**TG 22:2_34:2**

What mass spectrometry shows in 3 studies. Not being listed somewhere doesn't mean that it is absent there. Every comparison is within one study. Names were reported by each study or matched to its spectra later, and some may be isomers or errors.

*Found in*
• T3M4 cells (Homo sapiens); 1 study
• liver (Mus musculus); 1 study
• liver tumor (Mus musculus); 1 study

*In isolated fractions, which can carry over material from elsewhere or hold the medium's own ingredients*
• SH-SY5Y cells, endolysosomes (Homo sapiens); 1 study

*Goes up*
• high fat diet vs control diet, both PBS injected [liver of adult male C57BL/6N mice]: 5.6-fold (n=4)